## PF3D7_1451000, Uncharacterized protein, Plasmodium falciparum [Q8IKW6]

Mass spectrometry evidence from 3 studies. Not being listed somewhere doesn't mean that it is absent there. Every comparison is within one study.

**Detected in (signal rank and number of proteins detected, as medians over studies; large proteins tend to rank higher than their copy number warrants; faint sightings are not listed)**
  cultured cells [#1900 of 3800 (2 studies, 1600 to 2200)]
  gametocytes [#2500 of 4300 (1 study)]
  asexual blood stage (Plasmodium falciparum with Homo sapiens) [#3900 of 5900 (1 study)]